**Nkap NF-kappa-B-activating protein, Rattus norvegicus**

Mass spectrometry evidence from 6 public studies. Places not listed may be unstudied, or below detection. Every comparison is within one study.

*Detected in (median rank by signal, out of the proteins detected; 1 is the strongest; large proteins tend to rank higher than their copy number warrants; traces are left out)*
- INS-1 cells; no. 2300 of 5000 (1 study)
- heart primordium; no. 3100 of 7200 (1 study)
- primitive heart tube; no. 3700 of 7100 (1 study)
- neurointermediate lobe of pituitary; no. 4500 of 7800 (1 study)
- INS-1E cells; no. 5200 of 10000 (1 study)
- cultured neuronal cells; no. 4200 of 6300 (1 study)

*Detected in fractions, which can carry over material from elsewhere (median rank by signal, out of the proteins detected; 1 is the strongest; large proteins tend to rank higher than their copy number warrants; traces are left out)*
- INS-1E cells, nucleus; no. 1000 of 9300 (1 study)

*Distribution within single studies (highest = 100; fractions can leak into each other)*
- fractions of INS-1E cells: nucleus 100, whole 5, membranes 3

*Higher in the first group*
- 1 day of differentiation vs undifferentiated myoblasts — membrane-enriched fraction of rat L6 myoblast cell line differentiated into myotubes — 1.3-fold (n=3)
- 3 days of differentiation vs undifferentiated myoblasts — membrane-enriched fraction of rat L6 myoblast cell line differentiated into myotubes — 1.8-fold (n=3)
- 7-day myotubes vs undifferentiated myoblasts — membrane-enriched fraction of rat L6 myoblast cell line differentiated into myotubes — 2.1-fold (n=3)

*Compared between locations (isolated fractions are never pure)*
- membrane fraction vs total lysate — Rattus norvegicus INS-1E cells — 2.3-fold lower (n=3)
- nucleus vs total lysate — Rattus norvegicus INS-1E cells — 16-fold higher (n=3)